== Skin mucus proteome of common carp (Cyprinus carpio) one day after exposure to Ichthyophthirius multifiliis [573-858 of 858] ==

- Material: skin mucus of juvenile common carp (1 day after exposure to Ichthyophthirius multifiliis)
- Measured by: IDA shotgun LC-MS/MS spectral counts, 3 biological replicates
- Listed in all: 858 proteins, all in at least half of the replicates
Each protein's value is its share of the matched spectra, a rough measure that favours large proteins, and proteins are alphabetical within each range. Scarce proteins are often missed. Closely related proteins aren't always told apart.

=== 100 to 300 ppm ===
- A0A8C1IML9 40S ribosomal protein S25
- A0A8C1K9Z7 Fructose-1,6-bisphosphatase 1
- A0A8C1M0S6 Activating signal cointegrator 1 complex subunit 3
- A0A8C1QX87 Serine/threonine-protein phosphatase
- A0A8C1RU65 Dolichyl-diphosphooligosaccharide--protein glycosyltransferase subunit 2
- A0A8C1WCK6 Neuroblast differentiation-associated protein AHNAK
- A0A8C1WYW6 Desmocollin 2 like
- A0A8C1X6F0 Alanine--tRNA ligase
- A0A8C1Y1X2 Caspase-8
- A0A8C1YRS0 Hypoxanthine phosphoribosyltransferase
- A0A8C1ZQG9 PDZ and LIM domain 5b
- A0A8C2ALP1 protein-glutamine gamma-glutamyltransferase
- A0A8C2C4X9 Pyrin domain-containing protein
- A0A8C2DPN7 Mitochondrial-processing peptidase subunit beta
- A0A8C2EX53 26S proteasome non-ATPase regulatory subunit 13
- A0A8C2GF28 Heterogeneous nuclear ribonucleoprotein R
- A0A8C2H9P6 Heterogeneous nuclear ribonucleoprotein U like 1
- A0A8C2J5L1 Apolipoprotein M
- A0A8C2J9M3 protein-glutamine gamma-glutamyltransferase
- A0A8C2JER6 Large ribosomal subunit protein eL38
- A0A8C2K5X9 Adenosine kinase
- acaa2 Acetyl-CoA acyltransferase 2
- aldh6a1 Methylmalonate-semialdehyde/malonate-semialdehyde dehydrogenase [acylating], mitochondrial
- aldob Fructose-bisphosphate aldolase
- arpc1b Actin-related protein 2/3 complex subunit
- CfI-B trypsin
- cpne1 Copine-3
- cyc Cytochrome c iso-1/iso-2
- dnm2a dynamin GTPase
- dsg2.1 Desmoglein-2.1
- EIF3I Eukaryotic translation initiation factor 3 subunit I
- EIF3K Eukaryotic translation initiation factor 3 subunit K
- etfa Electron transfer flavoprotein subunit alpha
- fubp3 Far upstream element-binding protein 3
- hmgb3b High mobility group protein B3b
- hnrnpl2 Heterogeneous nuclear ribonucleoprotein L-like
- hsd17b12a Very-long-chain 3-oxoacyl-CoA reductase-A
- ldhba L-lactate dehydrogenase
- LOC109045681 Vitelline membrane outer layer protein 1-like
- LOC109046007 Protein Niban 2-like
- LOC109047427 Profilin
- LOC109048436 Spermidine synthase
- LOC109049411 ST13 Hsp70 interacting protein
- LOC109050384 vesicle-fusing ATPase
- LOC109051646 Stress-induced-phosphoprotein 1
- LOC109051961 desmoglein-3-like
- LOC109052785 Protein S100-A11-like
- LOC109053042 Actin-related protein 2/3 complex subunit 5
- LOC109053238 Importin-5
- LOC109053366 ferroxidase
- LOC109055284 N-acylneuraminate cytidylyltransferase B-like isoform X1
- LOC109056306 DnaJ heat shock protein family (Hsp40) member A2a
- LOC109056670 Cytochrome c oxidase subunit
- LOC109057296 Restin homolog
- LOC109057406 40S ribosomal protein S10-like
- LOC109057977 Cadherin-like protein 26
- LOC109058439 14 kDa apolipoprotein
- LOC109060282 Sodium/potassium-transporting ATPase subunit alpha
- LOC109060795 Ubiquitin-like protein FUBI
- LOC109061329 Trifunctional enzyme subunit alpha, mitochondrial
- LOC109064698 Cathepsin B
- LOC109064705 Cathepsin B
- LOC109065355 Polyunsaturated fatty acid 5-lipoxygenase-like
- LOC109066337 High mobility group protein B2
- LOC109067733 Small ribosomal subunit protein eS17
- LOC109068193 Dihydrolipoyl dehydrogenase
- LOC109071553 Prolyl endopeptidase
- LOC109075845 Hexokinase-2
- LOC109076538 Plakophilin 1b
- LOC109080567 Trifunctional enzyme subunit alpha, mitochondrial
- LOC109081799 ATP synthase subunit g
- LOC109087879 Vasodilator-stimulated phosphoprotein
- LOC109087994 Ubiquitin carboxyl-terminal hydrolase
- LOC109088192 Cytochrome c oxidase subunit 4 isoform 1, mitochondrial
- LOC109088383 116 kDa U5 small nuclear ribonucleoprotein component
- LOC109088585 Translocon-associated protein subunit delta
- LOC109088715 Spectrin beta chain
- LOC109090244 Caveolae associated protein 2a
- LOC109091661 Cytochrome c1, heme protein, mitochondrial
- LOC109092714 Glucose-6-phosphate 1-dehydrogenase
- LOC109094709 Serine/arginine-rich splicing factor 2
- LOC109095078 Nuclease-sensitive element-binding protein 1-like
- LOC109096502 Large ribosomal subunit protein eL31
- LOC109098332 Aminopeptidase B
- LOC109098387 Metalloproteinase inhibitor 3-like isoform X1
- LOC109098920 UMP-CMP kinase
- LOC109101178 Medium-chain specific acyl-CoA dehydrogenase, mitochondrial
- LOC109101349 D-arabinitol 2-dehydrogenase [ribulose-forming]
- LOC109101622 Ubiquitin-conjugating enzyme E2D 2 (UBC4/5 homolog, yeast), like
- LOC109101932 Glucose-6-phosphate isomerase
- LOC109101996 Peptidyl-prolyl cis-trans isomerase
- LOC109102759 Calreticulin
- LOC109103223 NLR family CARD domain-containing protein 3-like isoform X1
- LOC109103489 Coronin
- LOC109103816 Calmodulin
- LOC109104052 Bryoporin-like
- LOC109105692 N-myc-interactor-like isoform X1
- LOC109105906 Protein S100-A5-like
- LOC109106491 Flotillin
- LOC109107205 2-oxoglutarate dehydrogenase complex component E1
- LOC109107424 Bifunctional epoxide hydrolase 2
- LOC109108763 Coactosin-like protein
- LOC109109889 Cytochrome c oxidase subunit
- LOC109110201 Cytochrome c oxidase subunit 5B, mitochondrial
- LOC109110416 ATP synthase subunit gamma
- LOC109110882 Ribosomal protein L15
- LOC109111342 Carcinoembryonic antigen-related cell adhesion molecule 5-like
- LOC122133873 Glutathione S-transferase rho
- LOC122134896 Xaa-Pro aminopeptidase 1
- LOC122135102 SH3 domain-binding glutamic acid-rich-like protein 3
- LOC122135543 Sorting nexin-1
- LOC122135989 Phosphoglycerate mutase
- LOC122136455 Small ubiquitin-related modifier
- LOC122142514 Histone H1
- LOC122143525 Ribose-phosphate pyrophosphokinase 1
- LOC122145625 Uncharacterized protein LOC122145625
- LOC122145940 Fumarylacetoacetate hydrolase domain-containing protein 2-like isoform X1
- LOC122145958 Beta-microseminoprotein-like
- LOC122146960 NHP2-like protein 1
- LOC122148001 Endoplasmic reticulum protein 44
- macrod2 ADP-ribose glycohydrolase MACROD2 isoform X1
- pkp1b Plakophilin 1b
- prkar2aa cAMP-dependent protein kinase type II-alpha regulatory subunit
- prmt1 type I protein arginine methyltransferase
- psmc6 26S proteasome regulatory subunit 10B
- Q801Z5 Fetuin long form
- rab5aa small monomeric GTPase
- rbb4l Histone-binding protein RBBP7 isoform X1
- rpl18a 60S ribosomal protein L18a
- rpl34 Large ribosomal subunit protein eL34
- rpl5a Large ribosomal subunit protein uL18
- septin9b Septin-type G domain-containing protein
- serpinb1l3 Leukocyte elastase inhibitor
- slc25a12 Calcium-binding mitochondrial carrier protein Aralar1
- sod1 Superoxide dismutase
- srsf3b Serine/arginine-rich splicing factor 3
- txnb Thioredoxin
- zgc:86598 non-specific serine/threonine protein kinase

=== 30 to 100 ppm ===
- A0A8C1GU04 AHNAK nucleoprotein
- A0A8C1K1K4 Caveolae associated protein 2a
- A0A8C1LW27 Adenylosuccinate synthetase
- A0A8C1N475 Biliverdin reductase A
- A0A8C1P4T0 Adaptor related protein complex 1 subunit beta 1
- A0A8C1QIF9 Clathrin heavy chain
- A0A8C1WJE5 Vasodilator stimulated phosphoprotein a
- A0A8C1WQW5 protein-glutamine gamma-glutamyltransferase
- A0A8C1WY95 interstitial collagenase
- A0A8C1YUC1 PLA2c domain-containing protein
- A0A8C1YUU0 ribonuclease H
- A0A8C2AYN8 Dipeptidyl peptidase 3
- A0A8C2D799 Integrin beta
- A0A8C2DRT1 Glyoxalase domain-containing protein 5
- A0A8C2DZ93 Arginine--tRNA ligase, cytoplasmic
- A0A8C2FN45 Si:ch211-166a6.5
- A0A8C2H201 Envoplakin b
- A0A8C2HFH5 Calcium-transporting ATPase
- A0A8C2IES1 Annexin
- A0A9Q9VLX5 Grass carp reovirus (GCRV)-induced gene 2l
- A0A9R1SLM8 GB1/RHD3-type G domain-containing protein
- aco1 Cytoplasmic aconitate hydratase
- adsl Adenylosuccinate lyase
- ak2 Adenylate kinase 2, mitochondrial
- capzb F-actin-capping protein subunit beta
- casp22 Caspase-8
- cd99 CD99 molecule
- cdc42l Cell division control protein 42 homolog
- ckap4 Cytoskeleton-associated protein 4
- cnp 2',3'-cyclic-nucleotide 3'-phosphodiesterase-like
- col6a3 Collagen alpha-3(VI) chain
- csnk1a1 Casein kinase I isoform alpha
- Cyca-DXA2*01 MHC class II alpha chain
- dync1h1 Cytoplasmic dynein 1 heavy chain 1
- ehd1b EH domain-containing protein 1
- eif3g Eukaryotic translation initiation factor 3 subunit G
- etfb Electron transfer flavoprotein subunit beta
- fh Fumarate hydratase, mitochondrial
- gmpr2 GMP reductase
- got1 Aspartate aminotransferase, cytoplasmic
- gpa33a Glycoprotein A33 (Transmembrane), paralog a
- LOC109044932 Argininosuccinate synthase
- LOC109045415 integrin beta-2
- LOC109045630 POF1B actin binding protein
- LOC109046175 Transitional endoplasmic reticulum ATPase
- LOC109046443 40S ribosomal protein S21
- LOC109047138 Interleukin enhancer binding factor 3b
- LOC109047581 Heterogeneous nuclear ribonucleoprotein M isoform X1
- LOC109048284 Lupus La protein-like
- LOC109048356 Eukaryotic translation initiation factor 2 subunit 1
- LOC109048572 Protein transport protein SEC23
- LOC109048811 Golgi apparatus protein 1
- LOC109052954 C3/C5 convertase
- LOC109055405 ADP-ribosylation factor
- LOC109055549 RNA-binding protein FUS-like
- LOC109056497 Ankyrin-3-like isoform X1
- LOC109058320 Rho GDP dissociation inhibitor (GDI) gamma
- LOC109058930 U1 small nuclear ribonucleoprotein 70 kDa
- LOC109060405 Coronin
- LOC109061084 Coatomer subunit beta
- LOC109063312 6-phosphogluconolactonase
- LOC109063365 Glutamine--tRNA ligase
- LOC109064247 PDZ and LIM domain protein 1-like
- LOC109065571 Actin related protein 1B
- LOC109066169 DNA damage-binding protein 1
- LOC109066317 Serine/arginine-rich splicing factor 10
- LOC109067623 Isocitrate dehydrogenase
- LOC109067848 Alpha-2-macroglobulin-like isoform X2
- LOC109070062 Uncharacterized protein
- LOC109070446 Splicing factor 3B subunit 3
- LOC109070640 T-complex protein 1 subunit epsilon
- LOC109070649 glutamine--fructose-6-phosphate transaminase (isomerizing)
- LOC109071331 Coatomer subunit delta
- LOC109071589 C-terminal binding protein 1
- LOC109072208 EIF-2-alpha kinase activator GCN1-like
- LOC109072795 Vimentin A2
- LOC109073109 RuvB-like helicase
- LOC109073385 Proteasome activator complex subunit 2
- LOC109073472 Eukaryotic peptide chain release factor subunit 1
- LOC109075308 Uncharacterized protein LOC109075308
- LOC109075421 Xaa-Pro dipeptidase
- LOC109075806 alcohol dehydrogenase (NADP(+))
- LOC109076924 Pyruvate dehydrogenase E1 component subunit beta
- LOC109080331 Actin-like 6A
- LOC109081962 Cytokine receptor-like factor 3
- LOC109082393 Flotillin
- LOC109083096 Non-POU domain-containing octamer-binding protein-like
- LOC109084303 ATP-binding cassette sub-family E member 1-like
- LOC109084671 Galactokinase
- LOC109088130 Eukaryotic translation initiation factor 3 subunit F
- LOC109089434 Serine/threonine-protein kinase Nek6-like
- LOC109090623 N-acetylneuraminate-9-phosphate synthase
- LOC109090744 Heterogeneous nuclear ribonucleoprotein U-like protein 1 isoform X1
- LOC109091114 Protein-arginine deiminase
- LOC109091293 omega-amidase
- LOC109091836 small monomeric GTPase
- LOC109092906 RNA binding motif protein 4.3
- LOC109092914 Branchpoint-bridging protein
- LOC109093046 Large ribosomal subunit protein uL6
- LOC109094576 Integrin alpha-6-like isoform X1
- LOC109094825 Succinyl-CoA:3-ketoacid-coenzyme A transferase
- LOC109097921 14-3-3 protein gamma-like
- LOC109104217 Splicing factor, arginine/serine-rich 1
- LOC109104649 Hemoglobin subunit beta
- LOC109105125 Sorting nexin
- LOC109105139 small monomeric GTPase
- LOC109105490 Protein transport protein SEC23
- LOC109106069 Succinate-semialdehyde dehydrogenase
- LOC109106953 Methylthioribose-1-phosphate isomerase
- LOC109107059 Calpain-1 catalytic subunit-like
- LOC109107646 Kinectin isoform X1
- LOC109108621 Ubiquitin-conjugating enzyme E2 N-like
- LOC109110040 Methanethiol oxidase
- LOC109110115 WD repeat-containing protein 1
- LOC109110302 DNA sliding clamp PCNA
- LOC109110447 Glycine cleavage system P protein
- LOC109111339 Keratin, type I cytoskeletal 13-like
- LOC109111373 Serine/threonine protein phosphatase 2A regulatory subunit
- LOC109111643 Galectin
- LOC109111645 Phosphoacetylglucosamine mutase
- LOC109112201 Alpha-L-fucosidase
- LOC109112278 SUMO-activating enzyme subunit 2
- LOC109112337 Epiplakin-like isoform X1
- LOC109112652 NHS-like protein 1 isoform X1
- LOC109112762 Actin-related protein 2/3 complex subunit 5
- LOC109112827 protein-glutamine gamma-glutamyltransferase
- LOC109113070 Trifunctional enzyme subunit beta, mitochondrial
- LOC122135952 Caspase b-like
- LOC122137437 Histone H1
- LOC122138813 Ladderlectin-like
- LOC122140478 GDP-L-fucose synthase
- LOC122141194 Fructose-bisphosphate aldolase
- LOC122145023 Histone H1
- LOC122145949 Peptidyl-prolyl cis-trans isomerase
- LOC122146377 Heterogeneous nuclear ribonucleoprotein D-like
- LOC122146961 Cytochrome b-c1 complex subunit 2, mitochondrial-like
- LOC122148068 Small ribosomal subunit protein eS28
- mdh1ab Malate dehydrogenase
- pccb Propionyl-CoA carboxylase beta chain, mitochondrial
- pck2 phosphoenolpyruvate carboxykinase (GTP)
- phb2a Prohibitin
- ppp2r1bb Uncharacterized protein
- scin Scinderin
- septin2 Septin-type G domain-containing protein
- sf3a1 Splicing factor 3A subunit 1
- tars1 threonine--tRNA ligase
- ttn.1 Titin
- zgc:101810 Actin-related protein 2-like